Title: ERRα knockdown compared with control shRNA in human Caki-1 renal carcinoma cells

ERRα (encoded by ESRRA) is an orphan nuclear receptor that activates genes for energy metabolism and mitochondrial function, and it is implicated in several cancers. In Caki-1 clear cell renal carcinoma cells, ERRα was stably knocked down with a lentiviral shRNA, and puromycin-selected pools were compared with cells carrying a control shRNA. Whole-cell lysates were analysed by label-free mass spectrometry.

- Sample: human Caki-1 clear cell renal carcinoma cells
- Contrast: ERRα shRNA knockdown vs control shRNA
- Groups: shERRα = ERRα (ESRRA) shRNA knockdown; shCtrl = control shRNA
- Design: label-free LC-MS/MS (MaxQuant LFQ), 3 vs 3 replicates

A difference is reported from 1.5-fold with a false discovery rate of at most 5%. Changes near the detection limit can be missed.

Of 1232 proteins tested, 30 were higher and 90 lower in “shERRα” than in “shCtrl”.

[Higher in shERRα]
symbol	protein_name	fold	consistent_replicates	q
CA3	Carbonic anhydrase 3	10x	3/3	0.0001
TGM2	Protein-glutamine gamma-glutamyltransferase 2	5.4x	3/3	2e-06
PRPF8	Pre-mRNA-processing-splicing factor 8	3.6x	2/2	0.003
TWF1	Twinfilin-1	3x	3/3	3e-05
H3C1/H3-4/H3-5	Histone H3.1	2.8x	3/3	0.05
STAT1	Signal transducer and activator of transcription 1-alpha/beta	2.6x	3/3	0.005
KYNU	Kynureninase	2.4x	3/3	0.002
CXCL1	Growth-regulated alpha protein	2.4x	3/3	0.0006
CD44	CD44 antigen	2.4x	3/3	0.0001
MT2A	Metallothionein-2	2.1x	3/3	0.0001
LAMB1	Laminin subunit beta-1	2x	3/3	0.0002
PLOD2	Procollagen-lysine,2-oxoglutarate 5-dioxygenase 2	1.9x	3/3	0.002
ASPH	Aspartyl/asparaginyl beta-hydroxylase	1.8x	3/3	0.0003
CYCS	Cytochrome c	1.8x	3/3	0.005
HADH	Hydroxyacyl-coenzyme A dehydrogenase, mitochondrial	1.8x	3/3	0.05
UAP1	UDP-N-acetylhexosamine pyrophosphorylase	1.8x	3/3	0.03
NAA15	N-alpha-acetyltransferase 15, NatA auxiliary subunit	1.8x	3/3	0.002
EIF5	Eukaryotic translation initiation factor 5	1.8x	3/3	0.006
NT5E	5'-nucleotidase	1.7x	3/3	0.0009
ATP1B3	Sodium/potassium-transporting ATPase subunit beta-3	1.7x	3/3	0.03
FASN	Fatty acid synthase	1.7x	3/3	3e-05
LAMC1	Laminin subunit gamma-1	1.7x	3/3	0.002
UCK2	Uridine-cytidine kinase 2	1.6x	3/3	0.04
RAC2	Ras-related C3 botulinum toxin substrate 2	1.6x	3/3	0.005
MARCKSL1	MARCKS-related protein	1.6x	3/3	0.005
CTSB	Cathepsin B	1.6x	3/3	0.001
HARS1	Histidine--tRNA ligase, cytoplasmic	1.6x	3/3	0.02
GMPS	GMP synthase [glutamine-hydrolyzing]	1.5x	3/3	0.0007
IPO7	Importin-7	1.5x	3/3	0.01
GANAB	Neutral alpha-glucosidase AB	1.5x	3/3	0.0003

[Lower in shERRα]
gene	protein_name	fold	consistent_replicates	q
EPHA2	Ephrin type-A receptor 2	12x	2/2	0.03
IL18	Interleukin-18	5.9x	3/3	2e-05
SLC7A5	Large neutral amino acids transporter small subunit 1	4.4x	3/3	9e-06
TSNAX	Translin-associated protein X	3.8x	3/3	0.02
TCEA1	Transcription elongation factor A protein 1	3.5x	3/3	0.0003
HIBADH	3-hydroxyisobutyrate dehydrogenase, mitochondrial	3.3x	3/3	0.0001
SLC3A2	Amino acid transporter heavy chain SLC3A2	3x	3/3	2e-06
CTSC	Dipeptidyl peptidase 1	3x	3/3	0.0004
BLVRB	Flavin reductase (NADPH)	2.8x	2/2	0.03
CSRP1	Cysteine and glycine-rich protein 1	2.8x	3/3	0.0008
TBC1D2	TBC1 domain family member 2A	2.8x	3/3	0.002
FSCN1	Fascin	2.7x	3/3	0.0001
FDXR	NADPH:adrenodoxin oxidoreductase, mitochondrial	2.7x	3/3	0.009
L1CAM	Neural cell adhesion molecule L1	2.6x	3/3	0.0008
CTSD	Cathepsin D	2.6x	3/3	2e-06
CD70	CD70 antigen	2.6x	3/3	0.0003
FHL2	Four and a half LIM domains protein 2	2.5x	3/3	0.0001
SERPINH1	Serpin H1	2.5x	3/3	1e-05
TSN	Translin	2.4x	3/3	0.0001
MVP	Major vault protein	2.4x	3/3	0.0003
ATAD3A	ATPase family AAA domain-containing protein 3A	2.4x	3/3	0.003
GSTK1	Glutathione S-transferase kappa 1	2.4x	2/2	0.001
LACTB2	Endoribonuclease LACTB2	2.2x	3/3	0.001
VAMP8	Vesicle-associated membrane protein 8	2.1x	2/2	0.02
PDLIM1	PDZ and LIM domain protein 1	2.1x	3/3	0.003
G6PD	Glucose-6-phosphate 1-dehydrogenase	2.1x	3/3	2e-05
ATP5IF1	ATPase inhibitor, mitochondrial	2.1x	3/3	0.0002
EPHX1	Epoxide hydrolase 1	2x	3/3	0.003
GPX1	Glutathione peroxidase 1	2x	3/3	0.004
ANXA4	Annexin A4	2x	3/3	3e-05
MYOF	Myoferlin	2x	3/3	0.0006
C3	Complement C3	1.9x	3/3	0.003
DPP3	Dipeptidyl peptidase 3	1.9x	3/3	0.01
KRT8	Keratin, type II cytoskeletal 8	1.9x	3/3	0.0004
NIBAN1	Protein Niban 1	1.9x	3/3	0.0001
QPRT	Nicotinate-nucleotide pyrophosphorylase [carboxylating]	1.9x	3/3	0.009
S100A10	Protein S100-A10	1.9x	3/3	0.0006
RNF213	E3 ubiquitin-protein ligase RNF213	1.9x	3/3	0.01
SPTBN1	Spectrin beta chain, non-erythrocytic 1	1.9x	3/3	0.0003
PSAP	Prosaposin	1.9x	3/3	0.0001
PAPSS2	Bifunctional 3'-phosphoadenosine 5'-phosphosulfate synthase 2	1.9x	3/3	0.0001
CNN2	Calponin-2	1.8x	2/2	0.02
SPTAN1	Spectrin alpha chain, non-erythrocytic 1	1.8x	3/3	0.0001
EIF4G2	Eukaryotic translation initiation factor 4 gamma 2	1.8x	2/2	0.01
AKR7A2/AKR7L	Aflatoxin B1 aldehyde reductase member 2	1.8x	3/3	0.008
GSTP1	Glutathione S-transferase P	1.8x	3/3	2e-05
HSPB1	Heat shock protein beta-1	1.8x	3/3	5e-05
TOR1AIP1	Torsin-1A-interacting protein 1	1.8x	3/3	0.003
MYO1B	Unconventional myosin-Ib	1.8x	3/3	0.001
WARS1	Tryptophan--tRNA ligase, cytoplasmic	1.8x	3/3	0.006
RCC2	Protein RCC2	1.8x	3/3	0.01
SLC25A24	Mitochondrial adenyl nucleotide antiporter SLC25A24	1.8x	3/3	0.03
HMGA1	High mobility group protein HMG-I/HMG-Y	1.8x	3/3	0.0001
S100A6	Protein S100-A6	1.8x	3/3	0.0003
PRDX5	Peroxiredoxin-5, mitochondrial	1.7x	3/3	0.0009
CTTN	Src substrate cortactin	1.7x	3/3	0.0006
PLS3	Plastin-3	1.7x	3/3	0.005
CORO1B	Coronin-1B	1.7x	3/3	0.002
ACO2	Aconitate hydratase, mitochondrial	1.7x	3/3	0.002
CA2	Carbonic anhydrase 2	1.7x	3/3	0.001
TPD52	Tumor protein D52	1.7x	3/3	0.005
PSAT1	Phosphoserine aminotransferase	1.7x	3/3	0.005
SPATS2L	SPATS2-like protein	1.7x	3/3	0.02
GNB1	Guanine nucleotide-binding protein G(I)/G(S)/G(T) subunit beta-1	1.7x	3/3	0.05
CTNNA1	Catenin alpha-1	1.7x	3/3	0.02
BOLA2	BolA-like protein 2	1.7x	3/3	0.001
SLC25A13	Electrogenic aspartate/glutamate antiporter SLC25A13, mitochondrial	1.7x	3/3	0.003
ENAH	Protein enabled homolog	1.6x	3/3	0.003
CAPZA2	F-actin-capping protein subunit alpha-2	1.6x	3/3	0.007
KRT18	Keratin, type I cytoskeletal 18	1.6x	3/3	0.0006
UCHL1	Ubiquitin carboxyl-terminal hydrolase isozyme L1	1.6x	3/3	6e-05
EPS8L2	Epidermal growth factor receptor kinase substrate 8-like protein 2	1.6x	3/3	0.009
CAV1	Caveolin-1	1.6x	3/3	0.0007
PRDX2	Peroxiredoxin-2	1.6x	3/3	0.02
CAPZB	F-actin-capping protein subunit beta	1.6x	3/3	0.0005
DNAJC10	DnaJ homolog subfamily C member 10	1.6x	3/3	0.02
BDH2	Dehydrogenase/reductase SDR family member 6	1.6x	3/3	0.001
IDH1	Isocitrate dehydrogenase [NADP] cytoplasmic	1.6x	3/3	0.002
CAPN1	Calpain-1 catalytic subunit	1.6x	2/2	0.04
LMNA	Prelamin-A/C	1.5x	3/3	0.0006
MTCH2	Mitochondrial carrier homolog 2	1.5x	3/3	0.03
GFPT1	Glutamine--fructose-6-phosphate aminotransferase [isomerizing] 1	1.5x	3/3	0.002
GSN	Gelsolin	1.5x	3/3	0.003
TPM1	Tropomyosin alpha-1 chain	1.5x	3/3	0.0004
AHNAK	Neuroblast differentiation-associated protein AHNAK	1.5x	3/3	0.0003
SNX6	Sorting nexin-6	1.5x	3/3	0.009
UGP2	UTP--glucose-1-phosphate uridylyltransferase	1.5x	3/3	0.009
SAA1	Serum amyloid A-1 protein	1.5x	3/3	0.01
TUBA4A	Tubulin alpha-4A chain	1.5x	3/3	0.02

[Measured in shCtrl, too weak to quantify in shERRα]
symbol	protein	replicates_detected
P4HA1	Prolyl 4-hydroxylase subunit alpha-1	3/3

Several lysosome and autophagy proteins shift with the knockdown: VAMP8, cathepsin C and cathepsin D are lower, while cathepsin B is higher. Both subunits of the LAT1 amino acid transporter, SLC7A5 and SLC3A2, fall together.